Title: THBS2 (Thrombospondin-2) in Gallus gallus

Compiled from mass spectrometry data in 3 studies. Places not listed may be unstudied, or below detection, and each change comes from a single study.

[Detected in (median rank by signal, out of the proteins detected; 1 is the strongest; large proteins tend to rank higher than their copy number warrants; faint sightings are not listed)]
embryonic fibroblasts | #880 of 2300 (1 study)

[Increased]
day 15 vs day 1 of chondrogenic culture, in chondrogenic micromass cultures from chicken embryonic limb bud chondroprogenitor cells: 3.2x (n=3)
day 6 vs day 1 of chondrogenic culture, in chondrogenic micromass cultures from chicken embryonic limb bud chondroprogenitor cells: 7.5x (n=3)

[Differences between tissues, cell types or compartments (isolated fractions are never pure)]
migrasomes (collagen) vs cell body, in Gallus gallus embryo cells: 3.3x higher (n=3)